**FKBP51, Peptidylprolyl isomerase in Gallus gallus**

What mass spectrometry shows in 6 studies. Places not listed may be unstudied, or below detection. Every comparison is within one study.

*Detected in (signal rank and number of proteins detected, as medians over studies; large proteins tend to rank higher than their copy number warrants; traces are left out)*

- bursa of Fabricius (Gallus gallus with Reticuloendotheliosis virus) [#860 of 5600 (1 study)]
- liver [#1100 of 5300 (1 study)]
- chondrogenic micromass culture [#1700 of 5900 (1 study)]
- brain [#2500 of 6300 (1 study)]
- midbrain [#3800 of 5800 (1 study)]

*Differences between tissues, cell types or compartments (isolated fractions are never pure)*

- migrasomes (collagen) vs cell body, in Gallus gallus embryo cells: 2.5× lower (n=3)
- migrasomes (trypsin) vs cell body, in Gallus gallus embryo cells: 2.9× lower (n=2)